**ATP synthase F1 subunit epsilon (ATP5F1E), Equus caballus [A0A9L0RQ79]**

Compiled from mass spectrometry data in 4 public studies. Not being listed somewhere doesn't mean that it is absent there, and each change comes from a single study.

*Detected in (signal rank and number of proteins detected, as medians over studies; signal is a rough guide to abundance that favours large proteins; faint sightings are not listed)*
  right atrium [#220 of 3000 (1 study)]
  left ventricle [#240 of 2700 (1 study)]
  left atrium [#500 of 2800 (2 studies, 320 to 680)]
  superficial digital flexor tendon [#2000 of 4600 (1 study)]
  deep digital flexor tendon [#1900 of 3900 (1 study)]
  articular cartilage [#1700 of 3000 (1 study)]
  common digital extensor tendon [#2100 of 3800 (1 study)]